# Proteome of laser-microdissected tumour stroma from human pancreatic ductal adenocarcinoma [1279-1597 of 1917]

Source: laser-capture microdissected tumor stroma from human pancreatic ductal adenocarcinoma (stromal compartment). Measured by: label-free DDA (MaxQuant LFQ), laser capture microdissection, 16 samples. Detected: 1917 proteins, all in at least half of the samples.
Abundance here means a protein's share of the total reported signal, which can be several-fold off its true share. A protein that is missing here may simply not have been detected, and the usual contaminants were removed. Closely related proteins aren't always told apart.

| gene | protein | share (ppm) | seen in |
| --- | --- | --- | --- |
| SCRN1 | Secernin-1 | 28 | 16/16 |
| RCN2 | Reticulocalbin-2 | 28 | 14/16 |
| S100A6 | Protein S100-A6 | 28 | 10/16 |
| ENDOD1 | Endonuclease domain-containing 1 protein | 28 | 14/16 |
| SNRNP200 | U5 small nuclear ribonucleoprotein 200 kDa helicase | 28 | 16/16 |
| AP1B1 | AP-1 complex subunit beta-1 | 28 | 14/16 |
| DNAJA1 | DnaJ homolog subfamily A member 1 | 27 | 14/16 |
| PCBD1 | Pterin-4-alpha-carbinolamine dehydratase | 27 | 10/16 |
| TM9SF2 | Transmembrane 9 superfamily member 2 | 27 | 16/16 |
| AP3M1 | AP-3 complex subunit mu-1 | 27 | 16/16 |
| CDH11 | Cadherin-11 | 27 | 15/16 |
| PFN2 | Profilin-2 | 27 | 11/16 |
| EPB41L3 | Band 4.1-like protein 3 | 27 | 13/16 |
| TRAM1 | Translocating chain-associated membrane protein 1 | 27 | 14/16 |
| ADK | Adenosine kinase | 27 | 13/16 |
| HEXA | Beta-hexosaminidase subunit alpha | 27 | 13/16 |
| PITPNB | Phosphatidylinositol transfer protein beta isoform | 27 | 13/16 |
| MAP1S | Microtubule-associated protein 1S | 27 | 16/16 |
| SEC23IP | SEC23-interacting protein | 27 | 11/16 |
| GGCT | Gamma-glutamylcyclotransferase | 27 | 11/16 |
| DHRS7 | Dehydrogenase/reductase SDR family member 7 | 27 | 15/16 |
| RPS24 | Small ribosomal subunit protein eS24 | 26 | 16/16 |
| SF3B2 | Splicing factor 3B subunit 2 | 26 | 15/16 |
| DMD | Dystrophin | 26 | 13/16 |
| NRP1 | Neuropilin-1 | 26 | 15/16 |
| RBP1 | Retinol-binding protein 1 | 26 | 13/16 |
| HADH | Hydroxyacyl-coenzyme A dehydrogenase, mitochondrial | 26 | 13/16 |
| GRHPR | Glyoxylate reductase/hydroxypyruvate reductase | 26 | 13/16 |
| HSPA2 | Heat shock-related 70 kDa protein 2 | 26 | 11/16 |
| PTGR1 | Prostaglandin reductase 1 | 26 | 10/16 |
| CYC1 | Cytochrome c1, heme protein, mitochondrial | 26 | 14/16 |
| CORO7/PAM16 | Coronin-7 | 26 | 11/16 |
| SAFB2 | Scaffold attachment factor B2 | 26 | 14/16 |
| RCC2 | Protein RCC2 | 26 | 16/16 |
| ATP13A1 | Endoplasmic reticulum transmembrane helix translocase | 26 | 14/16 |
| STIM1 | Stromal interaction molecule 1 | 26 | 11/16 |
| PFDN6 | Prefoldin subunit 6 | 26 | 15/16 |
| NQO1 | NAD(P)H dehydrogenase [quinone] 1 | 26 | 10/16 |
| CRYL1 | Lambda-crystallin homolog | 26 | 13/16 |
| CRYAB | Alpha-crystallin B chain | 26 | 11/16 |
| ACBD3 | Golgi resident protein GCP60 | 26 | 12/16 |
| RFTN1 | Raftlin | 26 | 15/16 |
| LTBP3 | Latent-transforming growth factor beta-binding protein 3 | 25 | 13/16 |
| LAMB2/LAMB4 | Laminin subunit beta-2 | 25 | 12/16 |
| GCN1 | Stalled ribosome sensor GCN1 | 25 | 16/16 |
| EIF3J | Eukaryotic translation initiation factor 3 subunit J | 25 | 15/16 |
| RPL26 | Large ribosomal subunit protein uL24 | 25 | 10/16 |
| ENG | Endoglin | 25 | 13/16 |
| NMT1/NMT2 | Glycylpeptide N-tetradecanoyltransferase 1 | 25 | 13/16 |
| GART | Trifunctional purine biosynthetic protein adenosine-3 | 25 | 16/16 |
| SKIC8 | Superkiller complex protein 8 | 25 | 16/16 |
| PTPN1 | Tyrosine-protein phosphatase non-receptor type 1 | 25 | 13/16 |
| ARL8A/ARL8B | ADP-ribosylation factor-like protein 8A | 25 | 13/16 |
| PRKAG1/PRKAG2 | 5'-AMP-activated protein kinase subunit gamma-1 | 25 | 14/16 |
| MYO6 | Unconventional myosin-VI | 25 | 16/16 |
| LAMTOR1 | Ragulator complex protein LAMTOR1 | 25 | 14/16 |
| EIF3K | Eukaryotic translation initiation factor 3 subunit K | 25 | 14/16 |
| CLINT1 | Clathrin interactor 1 | 25 | 11/16 |
| PIP4K2A | Phosphatidylinositol 5-phosphate 4-kinase type-2 alpha | 25 | 15/16 |
| VAPA | Vesicle-associated membrane protein-associated protein A | 25 | 12/16 |
| WDFY1 | WD repeat and FYVE domain-containing protein 1 | 25 | 10/16 |
| FARP1 | FERM, ARHGEF and pleckstrin domain-containing protein 1 | 24 | 13/16 |
| AKR1C3 | Aldo-keto reductase family 1 member C3 | 24 | 11/16 |
| CISD2 | CDGSH iron-sulfur domain-containing protein 2 | 24 | 16/16 |
| MCU | Calcium uniporter protein, mitochondrial | 24 | 14/16 |
| SEC23B | Protein transport protein Sec23B | 24 | 13/16 |
| KRAS | GTPase KRas | 24 | 15/16 |
| LRG1 | Leucine-rich alpha-2-glycoprotein | 24 | 12/16 |
| GUSB | Beta-glucuronidase | 24 | 15/16 |
| CAD | Multifunctional protein CAD | 24 | 14/16 |
| UCHL3 | Ubiquitin carboxyl-terminal hydrolase isozyme L3 | 24 | 12/16 |
| DCXR | L-xylulose reductase | 24 | 15/16 |
| SNRPD3 | Small nuclear ribonucleoprotein Sm D3 | 24 | 15/16 |
| PPCS | Phosphopantothenate--cysteine ligase | 24 | 15/16 |
| TOR1AIP1 | Torsin-1A-interacting protein 1 | 24 | 16/16 |
| STK24 | Serine/threonine-protein kinase 24 | 24 | 15/16 |
| SF3B1 | Splicing factor 3B subunit 1 | 24 | 16/16 |
| PRKACA | cAMP-dependent protein kinase catalytic subunit alpha | 24 | 12/16 |
| SRP72 | Signal recognition particle subunit SRP72 | 24 | 14/16 |
| ANKFY1 | Rabankyrin-5 | 24 | 14/16 |
| IGHV1-2 | Immunoglobulin heavy variable 1-2 | 24 | 10/16 |
| EIF3I | Eukaryotic translation initiation factor 3 subunit I | 23 | 11/16 |
| AP1G1 | AP-1 complex subunit gamma-1 | 23 | 15/16 |
| IGF2R | Cation-independent mannose-6-phosphate receptor | 23 | 11/16 |
| ANP32E | Acidic leucine-rich nuclear phosphoprotein 32 family member E | 23 | 16/16 |
| ANGPTL2/ANGPTL6 | Angiopoietin-related protein 2 | 23 | 14/16 |
| PHGDH | D-3-phosphoglycerate dehydrogenase | 23 | 14/16 |
| ACOT1/ACOT2 | Acyl-coenzyme A thioesterase 1 | 23 | 12/16 |
| DCPS | m7GpppX diphosphatase | 23 | 13/16 |
| COX5A | Cytochrome c oxidase subunit 5A, mitochondrial | 23 | 11/16 |
| RBM39/RBM23 | RNA-binding protein 39 | 23 | 16/16 |
| HAGH | Hydroxyacylglutathione hydrolase, mitochondrial | 23 | 13/16 |
| HCLS1 | Hematopoietic lineage cell-specific protein | 23 | 12/16 |
| RPS6KA3/RPS6KA6/MASTL/… | Ribosomal protein S6 kinase alpha-3 | 23 | 13/16 |
| S100A11 | Protein S100-A11 | 23 | 11/16 |
| MTAP | S-methyl-5'-thioadenosine phosphorylase | 23 | 16/16 |
| PFDN1 | Prefoldin subunit 1 | 23 | 13/16 |
| HACD3 | Very-long-chain (3R)-3-hydroxyacyl-CoA dehydratase 3 | 23 | 12/16 |
| GALM | Galactose mutarotase | 23 | 11/16 |
| CCDC47 | PAT complex subunit CCDC47 | 23 | 14/16 |
| ITGA5 | Integrin alpha-5 | 23 | 11/16 |
| TPR | Nucleoprotein TPR | 23 | 16/16 |
| ATP5MK | ATP synthase F(0) complex subunit k, mitochondrial | 23 | 12/16 |
| PACSIN2 | Protein kinase C and casein kinase substrate in neurons protein 2 | 23 | 11/16 |
| RAB8A | Ras-related protein Rab-8A | 22 | 14/16 |
| SDCBP | Syntenin-1 | 22 | 15/16 |
| SYNPO | Synaptopodin | 22 | 14/16 |
| IGKV4-1 | Immunoglobulin kappa variable 4-1 | 22 | 11/16 |
| PDCD6 | Programmed cell death protein 6 | 22 | 11/16 |
| TPP2 | Tripeptidyl-peptidase 2 | 22 | 12/16 |
| CRKL | Crk-like protein | 22 | 12/16 |
| LACTB | Serine beta-lactamase-like protein LACTB, mitochondrial | 22 | 11/16 |
| RO60 | RNA-binding protein RO60 | 22 | 13/16 |
| SMC3 | Structural maintenance of chromosomes protein 3 | 22 | 15/16 |
| SUCLG1 | Succinate--CoA ligase [ADP/GDP-forming] subunit alpha, mitochondrial | 22 | 10/16 |
| UFC1 | Ubiquitin-fold modifier-conjugating enzyme 1 | 22 | 10/16 |
| COPZ2 | Coatomer subunit zeta-2 | 22 | 12/16 |
| PFDN2 | Prefoldin subunit 2 | 22 | 15/16 |
| API5 | Apoptosis inhibitor 5 | 22 | 13/16 |
| LZIC | Protein LZIC | 22 | 13/16 |
| SLC3A2 | Amino acid transporter heavy chain SLC3A2 | 22 | 15/16 |
| CPZ | Carboxypeptidase Z | 22 | 13/16 |
| UBE2V2 | Ubiquitin-conjugating enzyme E2 variant 2 | 21 | 8/16 |
| PSMB6 | Proteasome subunit beta type-6 | 21 | 10/16 |
| CASP1/CARD16 | Caspase-1 | 21 | 15/16 |
| SLC44A1 | Choline transporter-like protein 1 | 21 | 15/16 |
| PPP2R2A/PPP2R2C/PPP2R2B | Serine/threonine-protein phosphatase 2A 55 kDa regulatory subunit B alpha isoform | 21 | 14/16 |
| SRSF6 | Serine/arginine-rich splicing factor 6 | 21 | 10/16 |
| DAB2 | Disabled homolog 2 | 21 | 15/16 |
| COPS2 | COP9 signalosome complex subunit 2 | 21 | 12/16 |
| JAK1/JAK2 | Tyrosine-protein kinase JAK1 | 21 | 11/16 |
| ATP5MF | ATP synthase F(0) complex subunit f, mitochondrial | 21 | 16/16 |
| SERPINA5 | Plasma serine protease inhibitor | 21 | 11/16 |
| DLAT | Dihydrolipoyllysine-residue acetyltransferase component of pyruvate dehydrogenase complex, mitochondrial | 21 | 15/16 |
| KLC1 | Kinesin light chain 1 | 21 | 13/16 |
| VWA1 | von Willebrand factor A domain-containing protein 1 | 21 | 14/16 |
| PUF60 | Poly(U)-binding-splicing factor PUF60 | 21 | 13/16 |
| CPB2 | Carboxypeptidase B2 | 21 | 13/16 |
| PPFIBP1 | Liprin-beta-1 | 21 | 14/16 |
| PNPO | Pyridoxine-5'-phosphate oxidase | 21 | 10/16 |
| SPCS2 | Signal peptidase complex subunit 2 | 21 | 10/16 |
| LSM2 | U6 snRNA-associated Sm-like protein LSm2 | 21 | 13/16 |
| RPL10/RPL10L | Large ribosomal subunit protein uL16 | 21 | 12/16 |
| SMC1A | Structural maintenance of chromosomes protein 1A | 20 | 13/16 |
| CDK5RAP3 | CDK5 regulatory subunit-associated protein 3 | 20 | 13/16 |
| SWAP70 | Switch-associated protein 70 | 20 | 12/16 |
| CYB5R1 | NADH-cytochrome b5 reductase 1 | 20 | 12/16 |
| PSMD7 | 26S proteasome non-ATPase regulatory subunit 7 | 20 | 12/16 |
| NDUFV1 | NADH dehydrogenase [ubiquinone] flavoprotein 1, mitochondrial | 20 | 12/16 |
| GALNT2 | Polypeptide N-acetylgalactosaminyltransferase 2 | 20 | 15/16 |
| RAD23A | UV excision repair protein RAD23 homolog A | 20 | 10/16 |
| IDH3A | Isocitrate dehydrogenase [NAD] subunit alpha, mitochondrial | 20 | 11/16 |
| NEK9 | Serine/threonine-protein kinase Nek9 | 20 | 13/16 |
| NDUFV2 | NADH dehydrogenase [ubiquinone] flavoprotein 2, mitochondrial | 20 | 14/16 |
| CD109 | CD109 antigen | 20 | 16/16 |
| PSMB5 | Proteasome subunit beta type-5 | 20 | 12/16 |
| LMO7 | LIM domain only protein 7 | 20 | 13/16 |
| GPC4 | Glypican-4 | 20 | 13/16 |
| PLOD3 | Multifunctional procollagen lysine hydroxylase and glycosyltransferase LH3 | 20 | 10/16 |
| BAG2 | BAG family molecular chaperone regulator 2 | 20 | 12/16 |
| AHNAK2 | Protein AHNAK2 | 20 | 14/16 |
| OPA1 | Dynamin-like GTPase OPA1, mitochondrial | 20 | 13/16 |
| PLXNB2 | Plexin-B2 | 20 | 14/16 |
| SLPI | Antileukoproteinase | 20 | 13/16 |
| FLOT1 | Flotillin-1 | 20 | 14/16 |
| UBAP2L | Ubiquitin-associated protein 2-like | 20 | 11/16 |
| SRPRA | Signal recognition particle receptor subunit alpha | 20 | 14/16 |
| ALDH1A3 | Retinaldehyde dehydrogenase 3 | 19 | 13/16 |
| G3BP1 | Ras GTPase-activating protein-binding protein 1 | 19 | 11/16 |
| PSMB9 | Proteasome subunit beta type-9 | 19 | 13/16 |
| EPX | Eosinophil peroxidase | 19 | 12/16 |
| RBP4 | Retinol-binding protein 4 | 19 | 12/16 |
| METAP2 | Methionine aminopeptidase 2 | 19 | 15/16 |
| MOXD1 | DBH-like monooxygenase protein 1 | 19 | 12/16 |
| CPVL | Probable serine carboxypeptidase CPVL | 19 | 10/16 |
| GLS | Glutaminase kidney isoform, mitochondrial | 19 | 11/16 |
| PFKM | ATP-dependent 6-phosphofructokinase, muscle type | 19 | 13/16 |
| STOML2 | Stomatin-like protein 2, mitochondrial | 19 | 14/16 |
| CYB5B | Cytochrome b5 type B | 19 | 11/16 |
| PTPN11 | Tyrosine-protein phosphatase non-receptor type 11 | 19 | 12/16 |
| TBCB | Tubulin-folding cofactor B | 19 | 12/16 |
| NAPRT | Nicotinate phosphoribosyltransferase | 19 | 13/16 |
| SERBP1 | SERPINE1 mRNA-binding protein 1 | 19 | 14/16 |
| GSTM1 | Glutathione S-transferase Mu 1 | 19 | 10/16 |
| CYBB/NOX1 | NADPH oxidase 2 | 19 | 10/16 |
| CUTA | Protein CutA | 19 | 11/16 |
| TOLLIP | Toll-interacting protein | 19 | 11/16 |
| EPS15 | Epidermal growth factor receptor substrate 15 | 19 | 13/16 |
| BAG3 | BAG family molecular chaperone regulator 3 | 19 | 12/16 |
| CD5L | CD5 antigen-like | 19 | 11/16 |
| UBA2 | SUMO-activating enzyme subunit 2 | 19 | 13/16 |
| MCAM | Cell surface glycoprotein MUC18 | 19 | 14/16 |
| NUCB2 | Nucleobindin-2 | 19 | 13/16 |
| HS1BP3 | HCLS1-binding protein 3 | 19 | 10/16 |
| CST3 | Cystatin-C | 19 | 10/16 |
| GOLGA3 | Golgin subfamily A member 3 | 19 | 8/16 |
| AGL | Glycogen debranching enzyme | 19 | 11/16 |
| SRRT | Serrate RNA effector molecule homolog | 19 | 15/16 |
| IDE | Insulin-degrading enzyme | 19 | 16/16 |
| DIAPH1 | Protein diaphanous homolog 1 | 19 | 13/16 |
| DNAJC8 | DnaJ homolog subfamily C member 8 | 19 | 11/16 |
| RPS27 | Small ribosomal subunit protein eS27 | 19 | 11/16 |
| COPS6 | COP9 signalosome complex subunit 6 | 19 | 14/16 |
| NXN | Nucleoredoxin | 19 | 12/16 |
| MAP1A | Microtubule-associated protein 1A | 18 | 12/16 |
| CAB39 | Calcium-binding protein 39 | 18 | 14/16 |
| P3H1 | Prolyl 3-hydroxylase 1 | 18 | 9/16 |
| CES1/CES1P1 | Liver carboxylesterase 1 | 18 | 15/16 |
| SPAG9/MAPK8IP3 | C-Jun-amino-terminal kinase-interacting protein 4 | 18 | 11/16 |
| IGFALS | Insulin-like growth factor-binding protein complex acid labile subunit | 18 | 12/16 |
| NDUFA4 | Cytochrome c oxidase subunit NDUFA4 | 18 | 10/16 |
| THBS3 | Thrombospondin-3 | 18 | 11/16 |
| SLC25A1 | Tricarboxylate transport protein, mitochondrial | 18 | 14/16 |
| AK4 | Adenylate kinase 4, mitochondrial | 18 | 11/16 |
| SRPX | Sushi repeat-containing protein SRPX | 18 | 14/16 |
| NIBAN1 | Protein Niban 1 | 18 | 15/16 |
| INF2 | Inverted formin-2 | 18 | 15/16 |
| CPPED1 | Serine/threonine-protein phosphatase CPPED1 | 18 | 9/16 |
| ARL1 | ADP-ribosylation factor-like protein 1 | 18 | 16/16 |
| RAP1A | Ras-related protein Rap-1A | 18 | 13/16 |
| GMFG | Glia maturation factor gamma | 18 | 12/16 |
| PDLIM2 | PDZ and LIM domain protein 2 | 17 | 10/16 |
| MAGOHB | Protein mago nashi homolog 2 | 17 | 12/16 |
| SNRPA1 | U2 small nuclear ribonucleoprotein A' | 17 | 11/16 |
| PPIC | Peptidyl-prolyl cis-trans isomerase C | 17 | 11/16 |
| PYCR1 | Pyrroline-5-carboxylate reductase 1, mitochondrial | 17 | 9/16 |
| CCAR2 | Cell cycle and apoptosis regulator protein 2 | 17 | 14/16 |
| RBM14 | RNA-binding protein 14 | 17 | 10/16 |
| GATD3 | Glutamine amidotransferase-like class 1 domain-containing protein 3, mitochondrial | 17 | 12/16 |
| GBP2 | Guanylate-binding protein 2 | 17 | 12/16 |
| DUSP23 | Dual specificity protein phosphatase 23 | 17 | 10/16 |
| AMPD2 | AMP deaminase 2 | 17 | 11/16 |
| SEC24C | Protein transport protein Sec24C | 17 | 12/16 |
| DDRGK1 | DDRGK domain-containing protein 1 | 17 | 12/16 |
| EML2 | Echinoderm microtubule-associated protein-like 2 | 17 | 10/16 |
| MAPK3 | Mitogen-activated protein kinase 3 | 17 | 10/16 |
| ASL | Argininosuccinate lyase | 17 | 13/16 |
| PAFAH1B3 | Platelet-activating factor acetylhydrolase IB subunit alpha1 | 17 | 12/16 |
| PTPN23 | Tyrosine-protein phosphatase non-receptor type 23 | 17 | 10/16 |
| ARPC1A | Actin-related protein 2/3 complex subunit 1A | 17 | 9/16 |
| RTN3 | Reticulon-3 | 17 | 9/16 |
| NCLN | BOS complex subunit NCLN | 17 | 11/16 |
| LRRFIP1 | Leucine-rich repeat flightless-interacting protein 1 | 17 | 13/16 |
| OSTF1 | Osteoclast-stimulating factor 1 | 17 | 10/16 |
| MZB1 | Marginal zone B- and B1-cell-specific protein | 17 | 8/16 |
| GIMAP4 | GTPase IMAP family member 4 | 17 | 11/16 |
| IQGAP2 | Ras GTPase-activating-like protein IQGAP2 | 17 | 15/16 |
| PITHD1 | PITH domain-containing protein 1 | 16 | 14/16 |
| LONP1 | Lon protease homolog, mitochondrial | 16 | 15/16 |
| NDUFA9 | NADH dehydrogenase [ubiquinone] 1 alpha subcomplex subunit 9, mitochondrial | 16 | 14/16 |
| SNX27 | Sorting nexin-27 | 16 | 11/16 |
| GRN | Progranulin | 16 | 11/16 |
| NECAP2 | Adaptin ear-binding coat-associated protein 2 | 16 | 15/16 |
| UBLCP1 | Ubiquitin-like domain-containing CTD phosphatase 1 | 16 | 16/16 |
| UNC45A | Protein unc-45 homolog A | 16 | 14/16 |
| CALB2/CALB1 | Calretinin | 16 | 8/16 |
| CSK/MATK | Tyrosine-protein kinase CSK | 16 | 12/16 |
| ISOC1 | Isochorismatase domain-containing protein 1 | 16 | 14/16 |
| FKBP7 | Peptidyl-prolyl cis-trans isomerase FKBP7 | 16 | 10/16 |
| WASF2 | Actin-binding protein WASF2 | 16 | 14/16 |
| AP2S1 | AP-2 complex subunit sigma | 16 | 11/16 |
| PBDC1 | Protein PBDC1 | 16 | 14/16 |
| EIF3G | Eukaryotic translation initiation factor 3 subunit G | 16 | 11/16 |
| ALDH6A1 | Methylmalonate-semialdehyde/malonate-semialdehyde dehydrogenase [acylating], mitochondrial | 16 | 14/16 |
| GPC6 | Glypican-6 | 16 | 12/16 |
| OAS2 | 2'-5'-oligoadenylate synthase 2 | 16 | 13/16 |
| NDUFB4 | NADH dehydrogenase [ubiquinone] 1 beta subcomplex subunit 4 | 16 | 12/16 |
| GMPPA | Mannose-1-phosphate guanylyltransferase regulatory subunit alpha | 16 | 11/16 |
| MYO18A | Unconventional myosin-XVIIIa | 16 | 13/16 |
| CBFB | Core-binding factor subunit beta | 16 | 10/16 |
| HIBCH | 3-hydroxyisobutyryl-CoA hydrolase, mitochondrial | 16 | 15/16 |
| SRC/SRMS | Proto-oncogene tyrosine-protein kinase Src | 16 | 13/16 |
| CLIP1 | CAP-Gly domain-containing linker protein 1 | 16 | 11/16 |
| KPNA3 | Importin subunit alpha-4 | 15 | 12/16 |
| FAM162A | Protein FAM162A | 15 | 14/16 |
| NCKAP1 | Nck-associated protein 1 | 15 | 11/16 |
| PRKAA1 | 5'-AMP-activated protein kinase catalytic subunit alpha-1 | 15 | 13/16 |
| ITPR3 | Inositol 1,4,5-trisphosphate-gated calcium channel ITPR3 | 15 | 8/16 |
| F9 | Coagulation factor IX | 15 | 14/16 |
| AP1M1 | AP-1 complex subunit mu-1 | 15 | 10/16 |
| DES | Desmin | 15 | 15/16 |
| GNAO1 | Guanine nucleotide-binding protein G(o) subunit alpha | 15 | 10/16 |
| ERLEC1 | Endoplasmic reticulum lectin 1 | 15 | 14/16 |
| ATAD3A | ATPase family AAA domain-containing protein 3A | 15 | 11/16 |
| LUC7L2 | Putative RNA-binding protein Luc7-like 2 | 15 | 9/16 |
| BROX | BRO1 domain-containing protein BROX | 15 | 11/16 |
| RNF213 | E3 ubiquitin-protein ligase RNF213 | 15 | 12/16 |
| PITRM1 | Presequence protease, mitochondrial | 15 | 11/16 |
| PPM1F | Protein phosphatase 1F | 15 | 10/16 |
| GORASP2 | Golgi reassembly-stacking protein 2 | 15 | 10/16 |
| TBC1D2B | TBC1 domain family member 2B | 15 | 8/16 |
| ALAD | Delta-aminolevulinic acid dehydratase | 15 | 9/16 |
| ARHGEF1 | Rho guanine nucleotide exchange factor 1 | 15 | 11/16 |
| RAB27A | Ras-related protein Rab-27A | 15 | 11/16 |
| SART3 | Spliceosome associated factor 3, U4/U6 recycling protein | 15 | 14/16 |
| USP9X | Ubiquitin carboxyl-terminal hydrolase 9X | 15 | 9/16 |
| OSBP/OSBP2 | Oxysterol-binding protein 1 | 15 | 12/16 |
| ADPRS | ADP-ribosylhydrolase ARH3 | 15 | 9/16 |
| MAP2K1 | Dual specificity mitogen-activated protein kinase kinase 1 | 15 | 8/16 |
| NPLOC4 | Nuclear protein localization protein 4 homolog | 15 | 12/16 |
| PSMD8 | 26S proteasome non-ATPase regulatory subunit 8 | 15 | 9/16 |
| PEA15 | Astrocytic phosphoprotein PEA-15 | 15 | 12/16 |
| HIP1 | Huntingtin-interacting protein 1 | 15 | 9/16 |
| EPN1 | Epsin-1 | 15 | 10/16 |
| MARS1 | Methionine--tRNA ligase, cytoplasmic | 15 | 12/16 |
| PABPC4/PABPC4L | Polyadenylate-binding protein 4 | 14 | 14/16 |
| ALDH16A1 | Aldehyde dehydrogenase family 16 member A1 | 14 | 10/16 |
| ECI1 | Enoyl-CoA delta isomerase 1, mitochondrial | 14 | 14/16 |
| SNRNP70 | U1 small nuclear ribonucleoprotein 70 kDa | 14 | 14/16 |
| PCK2/PCK1 | Phosphoenolpyruvate carboxykinase [GTP], mitochondrial | 14 | 15/16 |
| CKAP5 | Cytoskeleton-associated protein 5 | 14 | 10/16 |
| VAPB | Vesicle-associated membrane protein-associated protein B/C | 14 | 10/16 |
| UQCRFS1/UQCRFS1P1 | Cytochrome b-c1 complex subunit Rieske, mitochondrial | 14 | 14/16 |
| UMPS | Uridine 5'-monophosphate synthase | 14 | 12/16 |
| TMED4 | Transmembrane emp24 domain-containing protein 4 | 14 | 11/16 |
| TMEM119 | Transmembrane protein 119 | 14 | 8/16 |
| DRG1 | Developmentally-regulated GTP-binding protein 1 | 14 | 15/16 |
| DYNC1LI1 | Cytoplasmic dynein 1 light intermediate chain 1 | 14 | 11/16 |
| RARRES2 | Retinoic acid receptor responder protein 2 | 14 | 9/16 |